== UTP--glucose-1-phosphate uridylyltransferase (Os09g0553200) in Oryza sativa ==

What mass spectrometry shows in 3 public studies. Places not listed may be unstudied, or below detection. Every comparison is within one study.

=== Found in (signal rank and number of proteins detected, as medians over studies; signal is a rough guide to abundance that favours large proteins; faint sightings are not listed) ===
seed	rank 21 of 6000 (1 study)
cultured cells	rank 100 of 1900 (1 study)

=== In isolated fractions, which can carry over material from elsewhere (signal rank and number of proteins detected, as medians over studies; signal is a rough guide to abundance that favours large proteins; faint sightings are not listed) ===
mature grain, starch granules	rank 45 of 1200 (1 study)

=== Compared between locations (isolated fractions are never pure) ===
seed vs leaf — Oryza sativa — 3.4× higher (n=3)